Escherichia coli Nitrite reductase (NADH) small subunit (nirD)

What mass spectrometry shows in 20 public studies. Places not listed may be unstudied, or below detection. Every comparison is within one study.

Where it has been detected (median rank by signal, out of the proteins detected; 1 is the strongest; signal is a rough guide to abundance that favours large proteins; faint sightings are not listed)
• cultured cells [rank 890 of 2100 (13 studies, middle half 810 to 1400)]
• biofilm [rank 1100 of 2400 (1 study)]
• cultured cells (Escherichia coli with Escherichia phage hildybeyeler) [rank 1700 of 2400 (1 study)]
• cultured cells (Escherichia coli with Escherichia virus T7) [rank 1900 of 2700 (1 study)]
• SNU-C5 cells (Homo sapiens with Escherichia coli) [rank 6100 of 9100 (1 study)]

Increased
• nitroxoline-resistant mutant M1 vs wild type, in Escherichia coli ATCC 25922 grown to early stationary phase in Mueller-Hinton broth: 1.7-fold (n=4)
• tusA deletion vs wild type, in Escherichia coli BW25113 cells grown anaerobically in LB with nitrate: 1.8-fold (n=3)

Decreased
• CP4-57 prophage deletion vs wild type, mid-log in LB, in Escherichia coli BW25113 cultures: 2.6-fold (n=3)
• ssrA deletion vs wild type, mid-log in LB, in Escherichia coli BW25113 cultures: 2.5-fold (n=3)
• CP4-57 prophage deletion vs wild type, both with pMW118 vector, in Escherichia coli BW25113 cultures carrying the pMW118 vector: quantified only in wild type (n=3)
• ssrA deletion vs wild type, both with pMW118 vector, in Escherichia coli BW25113 cultures carrying the pMW118 vector: 2.9-fold (n=3)
• human serum vs RPMI medium, 2 h, in Escherichia coli clinical strain MS14387 cells: 4.4-fold (n=6)
• aerobic vs anaerobic growth, wild type, in uropathogenic Escherichia coli CFT073 cells grown in MOPS glucose minimal medium: 410-fold (n=3)
• fur deletion vs wild type, anaerobic growth, in Escherichia coli K-12 MG1655 cells grown in MOPS glucose minimal medium: 3-fold (n=3)
• aerobic vs anaerobic growth, wild type, in Escherichia coli K-12 MG1655 cells grown in MOPS glucose minimal medium: 41-fold (n=3)
• Resc4 expression vs natural metC expression, in soluble fraction of E. coli delta metC cells grown in minimal medium to stationary phase: quantified only in metC soluble (n=3)
• tsp deletion vs wild type, in Escherichia coli K-12 MG1655 cells in late stationary phase LB culture: 1.7-fold (n=3)